Proteins co-immunoprecipitating with Migfilin from starved human KP4 pancreatic cancer cells

Migfilin, encoded by FBLIM1, is a LIM-domain adaptor that links cell–matrix adhesion sites to the actin cytoskeleton by binding filamins and kindlin. To find its partners, human KP4 pancreatic cancer cells were starved for 2 hours and then lysed. Migfilin was pulled down with a mouse monoclonal antibody, and the proteins captured were compared with those from a control pull-down using nonspecific mouse IgG.

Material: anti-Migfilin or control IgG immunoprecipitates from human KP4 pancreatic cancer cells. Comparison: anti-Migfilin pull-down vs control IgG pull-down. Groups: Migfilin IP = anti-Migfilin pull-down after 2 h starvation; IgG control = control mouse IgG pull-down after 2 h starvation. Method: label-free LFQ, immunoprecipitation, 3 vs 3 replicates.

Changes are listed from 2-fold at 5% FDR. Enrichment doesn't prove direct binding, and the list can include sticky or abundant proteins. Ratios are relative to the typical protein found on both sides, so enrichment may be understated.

Of 296 proteins compared, 23 were enriched.

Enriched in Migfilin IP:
  SF1 [120-fold, 3/3 agree]
  PRRC2A [61-fold, 3/3 agree]
  EIF3A [5.5-fold, 3/3 agree]
  FLNA [2.1-fold, 3/3 agree]

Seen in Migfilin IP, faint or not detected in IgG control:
  PRRC2C [3/3 replicates]
  BRAT1 [3/3 replicates]
  TFG [3/3 replicates]
  SNAP29 [3/3 replicates]
  FBLIM1 [3/3 replicates]
  DBT [3/3 replicates]
  PEX5 [3/3 replicates]
  SH3GLB2 [3/3 replicates]
  AGL [3/3 replicates]
  DERPC [3/3 replicates]
  PEX14 [3/3 replicates]
  INPPL1 [3/3 replicates]
  SRRT [3/3 replicates]
  MTHFR [3/3 replicates]
  SH3D19 [3/3 replicates]
  EIF4G2 [3/3 replicates]
  MDH2 [3/3 replicates]
  EIF3I [3/3 replicates]
  UBA1 [3/3 replicates]

Migfilin itself was detected only in the anti-Migfilin pull-down, and its established binding partner filamin A was also enriched, which supports the specificity of the capture. The peroxisomal import receptor PEX5 and its docking partner PEX14 were found only with Migfilin. Two subunits of translation initiation factor eIF3 (EIF3A and EIF3I) and the RNA-processing proteins SF1 and SRRT were also captured: EIF3A and SF1 were strongly enriched, and EIF3I and SRRT were found only with Migfilin. A co-immunoprecipitation cannot tell direct binding partners from proteins that are bound indirectly through larger complexes.